**Oryza sativa BGLU12 (Beta-glucosidase 12) [Q7XKV4]**

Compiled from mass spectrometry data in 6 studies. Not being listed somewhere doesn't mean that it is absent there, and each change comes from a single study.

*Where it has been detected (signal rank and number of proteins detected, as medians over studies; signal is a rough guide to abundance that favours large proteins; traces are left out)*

- seedling; no. 1000 of 4200 (1 study)
- leaf; no. 1300 of 6800 (4 studies, 990 to 2600)
- shoot (Oryza sativa with Rhizoctonia solani); no. 2000 of 4300 (1 study)
- shoot; no. 2600 of 4300 (1 study)